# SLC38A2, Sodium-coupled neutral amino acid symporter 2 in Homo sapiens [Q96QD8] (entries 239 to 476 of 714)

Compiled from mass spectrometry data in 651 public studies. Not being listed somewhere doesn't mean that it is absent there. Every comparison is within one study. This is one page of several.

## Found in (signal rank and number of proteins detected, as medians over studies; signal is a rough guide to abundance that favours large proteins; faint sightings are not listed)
* LM2 cells — no. 3900 of 7400 (1 study)
* cholangiocytes — no. 4000 of 7500 (1 study)
* WM239A cells — no. 3900 of 7200 (1 study)
* ovarian clear cell carcinoma cells — no. 3600 of 6100 (1 study)
* THP-1 macrophages — no. 3200 of 4900 (1 study)
* Hs 578T cells — no. 3500 of 5800 (1 study)
* SIG-M5 cells — no. 3500 of 5800 (1 study)
* HFFF2 cells — no. 3800 of 6700 (1 study)
* SK-MEL-2 cells — no. 3800 of 6600 (1 study)
* MM.1S cells — no. 3700 of 6100 (2 studies, 2800 to 4500)
* LNCaP cells — no. 3800 of 6300 (5 studies, 2400 to 5600)
* NCI-H660 cells — no. 4600 of 9500 (1 study)
* U937 cells — no. 3300 of 4900 (1 study)
* U-87 MG cells — no. 4200 of 7900 (2 studies, 2900 to 5600)
* blastocyst — no. 3600 of 5800 (1 study)
* SK-MEL-28 cells — no. 5000 of 11000 (1 study)
* THP-1 cells (Homo sapiens with Semliki Forest virus) — no. 3400 of 4900 (1 study)
* astrocytes — no. 3600 of 5600 (1 study)
* KM12C cells — no. 4000 of 6800 (1 study)
* HaCaT cells — no. 4400 of 8400 (3 studies, 3700 to 4600)
* MDA-MB-468 cells — no. 5000 of 11000 (1 study)
* RS4;11 cells — no. 3700 of 5800 (1 study)
* DKFZ-BT66 cells — no. 3700 of 5700 (1 study)
* PEO1 cells — no. 3900 of 6300 (1 study)
* HFFF-TERT fibroblasts — no. 4100 of 6900 (2 studies, 3200 to 5000)
* OVCAR-3 cells — no. 4600 of 8700 (2 studies, 4200 to 4900)
* A549 cells (Homo sapiens with Simian adenovirus Y25 with Severe acute respiratory syndrome coronavirus 2) — no. 3900 of 6400 (1 study)
* placenta barrier model — no. 4100 of 7000 (1 study)
* SNU-C5 cells — no. 4400 of 8000 (1 study)
* stem cell-derived cerebral organoids — no. 3700 of 5600 (1 study)
* MEL202 R625G-DEG cells — no. 4400 of 7900 (1 study)
* HFFF-TERT fibroblasts (Homo sapiens with Human betaherpesvirus 5) — no. 4100 of 7000 (2 studies, 3000 to 5300)
* NCI-H1975 cells — no. 4400 of 7900 (1 study)
* umbilical vein endothelial cells — no. 3800 of 5900 (2 studies, 3700 to 4000)
* NB4 cells — no. 3800 of 6000 (1 study)
* fibroblasts (Homo sapiens with human cytomegalovirus) — no. 4000 of 6600 (1 study)
* pluripotent stem cells — no. 3800 of 5600 (1 study)
* NB1 cells — no. 4600 of 8300 (2 studies, 3700 to 5500)
* blood outgrowth endothelial cells — no. 4600 of 8300 (1 study)
* A2780 cells — no. 4100 of 6300 (2 studies, 3400 to 4700)
* NCI-H292 cells — no. 3900 of 6000 (1 study)
* LS1034 cells — no. 4500 of 7900 (1 study)
* astrocytes (Homo sapiens with Human immunodeficiency virus 1 with Severe acute respiratory syndrome coronavirus 2) — no. 3900 of 5600 (1 study)
* SW1463 cells — no. 4900 of 8600 (1 study)
* iPSC-derived myoblasts — no. 4000 of 5700 (1 study)
* OECM-1 cells — no. 4300 of 6700 (1 study)
* PLB-985 cells — no. 4000 of 5900 (1 study)
* GP2d cells — no. 4100 of 6200 (1 study)
* cardiac endothelial cells — no. 4900 of 8400 (1 study)
* kidney tubular epithelial cells — no. 5100 of 9200 (1 study)
* SH-SY5Y cells — no. 5200 of 9400 (3 studies, 4800 to 6500)
* OCI-AML2 cells — no. 4200 of 6100 (1 study)
* iPSC-derived cardiomyocytes — no. 4200 of 6000 (3 studies, 2100 to 7100)
* colorectal cancer organoids — no. 4300 of 6200 (1 study)
* endothelial colony forming cells — no. 5000 of 8300 (1 study)
* ovarian tumor — no. 4900 of 8100 (2 studies, 4100 to 5700)
* CD34+ hematopoietic stem/progenitor cells — no. 4600 of 7000 (1 study)
* NCI-H1568 cells — no. 4600 of 7200 (1 study)
* iPSC-derived astrocytes (Homo sapiens with JC polyomavirus) — no. 4800 of 7600 (1 study)
* HAP1 cells — no. 4700 of 7100 (7 studies, 3300 to 6000)
* brain endothelial cells — no. 5200 of 8500 (1 study)
* induced neurons — no. 5300 of 8700 (2 studies, 3900 to 6700)
* HFFF2 cells (Homo sapiens with Human betaherpesvirus 5) — no. 4700 of 6800 (1 study)
* kidney endothelial cells — no. 5300 of 8500 (1 study)
* MFM223 and MDA-MB-231 cells — no. 4800 of 6900 (1 study)
* lung endothelial cells — no. 5400 of 8500 (1 study)
* NALM-6 cells — no. 5300 of 8100 (1 study)
* HEK293 Flp-In cells — no. 5500 of 8400 (1 study)
* H441 cells — no. 5200 of 7600 (1 study)
* HMy2.C1R cells — no. 5300 of 7700 (1 study)
* RC-K8 cells — no. 5500 of 7800 (1 study)
* D283 Med cells — no. 6400 of 9600 (1 study)
* lymphoma cell lines — no. 6400 of 9100 (1 study)

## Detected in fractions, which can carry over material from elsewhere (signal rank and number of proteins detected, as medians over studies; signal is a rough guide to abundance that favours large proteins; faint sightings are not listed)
* MRC-5 cells, membranes — no. 21 of 2800 (1 study)
* myoblasts, membranes — no. 31 of 3000 (1 study)
* MIA PaCa-2 cells, cell surface — no. 39 of 1300 (1 study)
* T128 cells, cell surface — no. 60 of 2800 (1 study)
* PANC-1 cells, cell surface — no. 46 of 1400 (1 study)
* SK-N-AS cells, plasma membrane — no. 91 of 4400 (1 study)
* NB-EBC1 cells, plasma membrane — no. 140 of 5000 (1 study)
* brain microvascular endothelial cells, extracellular vesicles (Homo sapiens with Escherichia coli) — no. 69 of 1200 (1 study)
* HCT116 cells, extracellular vesicles — no. 91 of 1800 (1 study)
* BJAB cells, cell surface — no. 73 of 940 (1 study)
* MIHA cells, extracellular vesicles — no. 110 of 1800 (1 study)
* PC-3 cells, extracellular vesicles — no. 76 of 830 (2 studies, 61 to 90)
* rhabdomyosarcoma cells, membranes — no. 180 of 4500 (1 study)
* virions (Zaire ebolavirus with Homo sapiens) — no. 190 of 3300 (1 study)
* EBV B lymphoblastoid cells, cell surface — no. 180 of 2700 (1 study)
* TOM-1 cells, cell surface — no. 180 of 2300 (1 study)
* KOPN-8 cells, cell surface — no. 180 of 2100 (1 study)
* IMR-90 cells, lysosomes — no. 140 of 1300 (1 study)
* trophectoderm stem cells, extracellular vesicles — no. 190 of 2300 (1 study)
* OVCAR-8 cells, cell surface — no. 140 of 1300 (1 study)
* SEM cells, cell surface — no. 200 of 2400 (1 study)
* A549 cells, late endosomes (Homo sapiens with Influenza A virus) — no. 350 of 7200 (1 study)
* brain microvascular endothelial cells, extracellular vesicles — no. 170 of 1500 (1 study)
* SUP-B15 cells, cell surface — no. 210 of 2300 (1 study)
* RPMI 8226 cells, cell surface — no. 240 of 2900 (2 studies, 170 to 300)
* REH cells, cell surface — no. 210 of 2300 (1 study)
* B-ALL cell lines, cell surface — no. 120 of 750 (1 study)
* Jurkat cells, extracellular vesicles — no. 290 of 3600 (1 study)
* A3.01 cells, extracellular vesicles — no. 130 of 770 (1 study)
* AMO-1 cells, cell surface — no. 260 of 2600 (3 studies, 140 to 540)
* HepG2 cells, mitochondria — no. 210 of 1700 (1 study)
* myeloma cell lines, cell surface — no. 150 of 850 (1 study)
* HCT116 cells, membranes — no. 290 of 3100 (2 studies, 74 to 510)
* NLF cells, plasma membrane — no. 350 of 4300 (1 study)
* IMR-90 cells, soluble fraction — no. 490 of 7100 (1 study)
* lung adenocarcinoma cell lines, membranes — no. 270 of 2200 (1 study)
* HEK293T cells, extracellular vesicles — no. 280 of 2300 (4 studies, 240 to 1200)
* HF-TERT fibroblasts, cell surface (Homo sapiens with human cytomegalovirus) — no. 240 of 1700 (1 study)
* cardiac progenitor cells, extracellular vesicles — no. 200 of 1100 (2 studies)
* MDA-MB-231 cells, extracellular vesicles — no. 210 of 1200 (2 studies, 140 to 270)
* DOK cells, migrasomes — no. 290 of 2300 (1 study)
* MM.1S cells, cell surface — no. 340 of 2900 (1 study)
* SK-N-BE(2)-C cells, plasma membrane — no. 470 of 4900 (1 study)
* plasma cells, cell surface — no. 400 of 3500 (1 study)
* vascular smooth muscle cells, extracellular vesicles — no. 430 of 3900 (1 study)
* ARH-77 cells, cell surface — no. 350 of 2500 (1 study)
* A549 cells, early endosomes (Homo sapiens with Influenza A virus) — no. 620 of 7400 (1 study)
* pancreatic stellate cells, cell surface — no. 320 of 1800 (1 study)
* HCT116 cells, mitochondria — no. 400 of 2700 (1 study)
* NBL-S cells, plasma membrane — no. 540 of 4800 (1 study)
* RS4;11 cells, cell surface — no. 400 of 2600 (1 study)
* IMR-5 cells, plasma membrane — no. 560 of 4500 (1 study)
* HEK293T cells, mitochondria — no. 450 of 2900 (1 study)
* SW480 cells, extracellular vesicles — no. 350 of 1600 (2 studies, 300 to 390)
* HaCaT cells, cell surface — no. 290 of 1100 (1 study)
* SH-SY5Y cells, plasma membrane — no. 610 of 4600 (1 study)
* MCF10A cells, extracellular vesicles — no. 300 of 1000 (1 study)
* PANC-1 cells, extracellular vesicles — no. 470 of 2500 (1 study)
* HEK293T cells, lysosomes — no. 500 of 2700 (1 study)
* BEAS-2B cells, cytoplasm — no. 610 of 3800 (1 study)
* NGP cells, plasma membrane — no. 740 of 5500 (1 study)
* ASC52telo cells, extracellular vesicles — no. 630 of 3700 (1 study)
* BV-173 cells, cell surface — no. 530 of 2500 (1 study)
* HT-1197 cells, amyloid fraction — no. 420 of 1500 (1 study)
* MCF-12F cells, mitochondria — no. 500 of 2100 (1 study)
* Caco-2 cells, extracellular vesicles — no. 450 of 1700 (1 study)
* neuroblastoma xenograft, plasma membrane — no. 750 of 4300 (1 study)
* IMR-90 cells, insoluble fraction — no. 990 of 7300 (1 study)
* U2OS cells, mitochondrial membranes — no. 700 of 3600 (1 study)
* MOLM-14 cells, extracellular vesicles — no. 630 of 2800 (1 study)
* LAPC-4 cells, extracellular vesicles — no. 900 of 5600 (1 study)
* SH-SY5Y cells, extracellular neuromelanin-like granules — no. 530 of 1900 (1 study)
* COLO 205 cells, extracellular vesicles — no. 590 of 2100 (1 study)
* induced pluripotent stem cells, mitochondria-enriched membranes — no. 810 of 3300 (1 study)
* iPSC-derived astrocytes, extracellular vesicles — no. 760 of 2700 (1 study)
* L363 cells, cell surface — no. 790 of 3000 (1 study)
* MDA-MB-231 cells, membranes — no. 970 of 4300 (1 study)
* glioblastoma cells, mitochondria-associated membranes — no. 1500 of 7500 (1 study)
* K562 cells, lysosomes — no. 1100 of 3700 (1 study)
* foreskin fibroblasts, nucleus — no. 1200 of 4500 (1 study)
* fibroblasts, organelles — no. 1700 of 6700 (1 study)
* fibroblasts, organelles (Homo sapiens with Murine respirovirus) — no. 2000 of 6700 (1 study)

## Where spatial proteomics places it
* plasma membrane — Flp-In 293 cells, MRC-5 cells, HEK293 cells, SGBS preadipocytes, THP-1 cells, CFBE41o- cells, A549 cells
* cytoplasm (UniProt gives cell membrane) — MRC-5 cells

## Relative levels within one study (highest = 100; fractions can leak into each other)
* pleura cancer cell lines 100, soft tissue cancer cell lines 47, upper aerodigestive tract cancer cell lines 44, pancreas cancer cell lines 41, down to haematopoietic and lymphoid cancer cell lines 14
* hCMEC/D3 cells plasma membrane 100, hCMEC/D3 cells crude membranes 65, HBMEC/ciB cells plasma membrane 14, HBMEC/ciB cells crude membranes 10
* BT-549 cells 100, HCC1569 cells 15, HCC1937 cells 14, HCC1954 cells 12, down to SK-BR-3 cells 8
* BT-549 cells 100, HCC1599 cells 12, MDA-MB-453 cells 12, MDA-MB-231 cells 12, down to HCC1937 cells 9
* hepatic stellate cells 100, liver sinusoidal endothelial cells 26, hepatocytes 1
* foreskin fibroblasts 100, embryonic stem cells 66, embryoid bodies 35
* foreskin fibroblasts 100, embryonic stem cells 68, embryoid bodies 45
* EBV B lymphoblastoid cells cell surface 100, TOM-1 cells cell surface 99, SEM cells cell surface 82, KOPN-8 cells cell surface 77, down to BEL-1 cells cell surface 7
* COG-LL-332h cells 100, MOLT-4 cells 87, PF-382 cells 86, HPB-ALL cells 81, down to COG-LL-394h cells 17
* COR-L24 cells 100, TT cells 27, SU.86.86 cells 23, KYSE-270 cells 11
* fractions of trophectoderm stem cells: extracellular vesicles 100, nanovesicles 14, whole 10
* CAL-33 cells 100, Jurkat cells 52, SK-N-AS cells 48, HEK293T cells 35
* HCT116 cells 100, RPE1 cells 76, HEK293T cells 39, U2OS cells 36
* HLE cells 100, HepG2 cells 97, Huh7 cells 68, HLF cells 57, down to SNU-182 cells 6
* BLM cells 100, A431 cells 94, LPS141 cells 57, K562 cells 53, down to NCI-H2030 cells 26
* U266 cells extracellular vesicles 100, H929 cells extracellular vesicles 24, MM.1S cells extracellular vesicles 19
* SW1990 cells 100, HPAC cells 18, AsPC-1 cells 16, MIA PaCa-2 cells 15, down to Panc 10.05 cells 9
* HepG2 cells 100, GAMG cells 33, RKO cells 15, A549 cells 14, down to K562 cells 4
* HLE cells 100, HepG2 cells 97, PH5CM-LTb1 cells 68, Huh7 cells 68, down to SNU-182 cells 6
* GIN31 cells 100, astrocytes 33, GIN8 cells 27, GIN28 cells 11
* GIN31 cells membranes 100, GIN8 cells membranes 31, astrocytes membranes 22, GIN28 cells membranes 10
* CaOV3 cells 100, A2780 cells 22, IGROV1 cells 19, NIH:OVCAR-3 cells 9, down to KURAMOCHI cells 6
* fractions of MDA-MB-231 cells: small extracellular vesicles 100, blebbisomes 45, large extracellular vesicles 36, motile vesicles 25

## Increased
* human 22Rv1 prostate cancer cells | long-term zinc treatment vs untreated | 4.9× (n=3)
* human A375 melanoma cells | TYW2 knockout vs wild type | 2.1× (n=6)
* human A375 melanoma cells | CR-1-31-B (10 nM, 36 h) vs DMSO | 3.7× (n=4)
* BRAF-inhibitor-resistant human A375R melanoma cells selected with PLX4032 | CR-1-31-B (10 nM, 36 h) vs DMSO | 2.3× (n=4)
* human A549 cells | NS1 G184R vs NS1 G184 virus (F103/M106 background) | 1.5× (n=6)
* human A673 Ewing sarcoma cells | 3D culture vs 2D adherent culture, control shGFP cells | 1.6× (n=3)
* human ASC/TERT1 adipose-derived mesenchymal stem cells carrying an empty vector | osteogenic induction for 14 days vs growth medium (day 0), mock control cells | 2.6× (n=3)
* human BE(2)-C neuroblastoma cells | metabolite adjuvants vs without adjuvants | 1.9× (n=3)
* brain tissue from human donors | c9+FTLD-TDP vs healthy control | 2.4× (n=10)
* human BT-549 breast cancer cells vs human MCF-10A breast epithelial cells | BT-549 triple-negative breast cancer cells vs non-tumorigenic MCF-10A cells | 1.7× (n=9)
* human C3A hepatocellular carcinoma cells | 3D culture vs 2D culture | 2.5× (n=3)
* human Calu-3 lung adenocarcinoma cells | ancestral SARS-CoV-2 (3 days) vs not infected | 1.3× (n=3)
* human Calu-3 lung adenocarcinoma cells | alpha variant SARS-CoV-2 (7 days) vs not infected | 1.8× (n=3)
* extracellular vesicles isolated from the interstitium of human colon tissue | colon tumour vs non-tumour mucosa | 2.9× (n=10)
* primary human coronary artery endothelial cells cultured for 7 days | 1% O2 vs 20% O2 for 7 days | 19× (n=5)
* cultured human cells (FamC set) | Torin plus ATR inhibitor vs Torin alone | 2.2× (n=4)
* cultured human cells (FamB set) | Torin plus ATR inhibitor vs Torin alone | 2.4× (n=4)
* cultured human cells | STM METTL3 inhibitor vs DMSO | 1.5× (n=4)
* human DU145 prostate cancer cells | GC7 vs untreated | 2.1× (n=3)
* human EW-1 Ewing sarcoma cells with doxycycline-inducible EWSR1-FLI1 shRNA | doxycycline-induced EWSR1-FLI1 knockdown vs untreated | 1.8× (n=3)
* human EW-3 Ewing sarcoma cells with doxycycline-inducible EWSR1-ERG shRNA | doxycycline-induced EWSR1-ERG knockdown vs untreated | 1.6× (n=3)
* human foreskin fibroblasts (HFF) | 10 uM niclosamide vs DMSO | 4.2× (n=3, technical repeats)
* frontal cortex tissue homogenates from human donors | Alzheimer's disease (Braak 4-6) vs non-demented controls (Braak 0-3) | 1.8× (n=30)
* patient-derived GNS166 glioma stem cells cultured as adherent neural stem cell cultures | 5 µM FRB44 vs untreated | 2.8× (n=4)
* patient-derived GNS166 glioma stem cells cultured as adherent neural stem cell cultures | 5 µM FRB56 vs untreated | 1.8× (n=4)
* human Hap1 cells | chloroquine vs untreated | 2.6× (n=2)
* human Hap1 cells | chloroquine vs untreated, both DDI2 knockout | 2.9× (n=2)
* human HCC827 lung adenocarcinoma cells | gefitinib-resistant HCC827/GR vs parental HCC827 | 1.7× (n=3)
* human HCT-116 colon cancer cells | CB039 (24 h) vs DMSO | 1.6× (n=4)
* human HCT116 colorectal cancer cells | CSC-enriched spheroids in serum-free 3D culture vs adherent parental cells in serum-containing medium | 5.9× (n=3)
* human HEK293 cells | AOX expression in COX6B1 knockout vs COX6B1 knockout | 1.8× (n=3)
* human HEK293T cells | abasic-modified miR-34a vs negative control siRNA | 1.4× (n=5)
* human HEK293T cells | cysteine-free medium vs complete medium (24 h) | 1.9× (n=4)
* human HEK293T cells | MG132 vs DMSO in complete medium | 3.1× (n=4)
* human HEK293T cells | MG132 vs DMSO in cysteine-free medium | 2.3× (n=4)
* lysosomes purified from human HEK293T cells | LYSET knockout vs wild type | 4.7× (n=3)
* 3D spheroids of primary human hepatocytes | serum-free substitute vs fetal bovine serum at seeding, 1 week culture | 2× (n=4)
* human HepG2 cells | simvastatin (25 µM, 48 h) vs vehicle control | 5.6× (n=3, technical repeats)
* human HFF-1 foreskin fibroblasts | HCMV infection (72 h) vs mock, in wild-type cells | 2.6× (n=4)
* human HFFF-TERT fibroblasts | vaccinia virus 4 h vs 18 h mock | 1.5× (n=3)
* human HFFF-TERT fibroblasts | vaccinia virus 6 h vs 18 h mock | 1.3× (n=3)
* human HFFF-TERT fibroblasts | MG132 (from 2 h after infection) vs no MG132, in vaccinia virus infection at 12 h | 2.2× (n=3)
* immortalized human gingival keratinocyte HGEK-16 cells | HK83 Δhcp vs wild-type HK83, both with A. actinomycetemcomitans JP2 | 1.8× (n=6)
* immortalized human gingival keratinocyte HGEK-16 cells | HK83 Δtle5 Δglh vs wild-type HK83, both with A. actinomycetemcomitans JP2 | 1.8× (n=6)
* human HMC3 microglial cells | Torin2 (24 h) vs DMSO | 2.9× (n=3)
* human HT-29 colorectal adenocarcinoma cells | 50 µM mitragynine (24 h) vs DMSO vehicle | 2.1× (n=5)
* human Huh7 hepatoma cells | 10 mM FAC vs untreated | 1.5× (n=4)
* human Huh7 hepatoma cells | 1 mM FAC with copper vs untreated | 1.6× (n=4)
* human Huh7.5 hepatoma cells transduced with lentivirus | dengue virus 2 infection vs mock, in empty-vector control cells | 2.6× (n=5)
* human induced pluripotent stem cells differentiated into keratinocytes in culture | passage 0 vs day 17 of differentiation | 2.6× (n=5)
* human K029A melanoma cells | pitavastatin (24 h) vs DMSO, in BRAF-inhibitor resistant cells | 1.7× (n=3)
* human K029A melanoma cells | chronic BRAF-inhibitor resistant vs parental, both DMSO-treated | 3.7× (n=3)
* chronically BRAF-inhibitor adapted human K029A melanoma cells | pitavastatin (24 h) vs DMSO, in LacZ-expressing cells | 1.3× (n=3)
* human K562 leukemia cells | CDS2 knockout vs control sgRNA | 1.5× (n=4)
* lysosomes isolated by Lyso-IP from human K562 CRISPRi cells (total lysosomal extract) | MYLIP knockdown vs non-targeting control | 1.6× (n=3)
* lysosomes isolated by Lyso-IP from human K562 CRISPRi cells (total lysosomal extract) | ATP6V1E1 knockdown vs non-targeting control | 2.5× (n=3)
* human K562 chronic myeloid leukemia cells and their imatinib-resistant derivative ImR | imatinib-resistant ImR vs parental K562, both drug-free | 2.3× (n=4)
* human KGN granulosa tumor cells | PUM2 siRNA vs non-targeting siRNA | 1.5× (n=3)